**TAPBP (Tapasin) in Gallus gallus [O73895]**

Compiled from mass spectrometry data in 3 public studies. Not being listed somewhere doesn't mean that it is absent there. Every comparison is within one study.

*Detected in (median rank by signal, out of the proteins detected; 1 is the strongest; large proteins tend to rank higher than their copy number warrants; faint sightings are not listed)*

* liver  #2200 of 5300 (1 study)
* bursa of Fabricius (Gallus gallus with Reticuloendotheliosis virus)  #2500 of 5600 (1 study)

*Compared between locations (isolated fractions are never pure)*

* Gallus gallus embryo cells; migrasomes (collagen) vs cell body: 4.1× higher (n=3)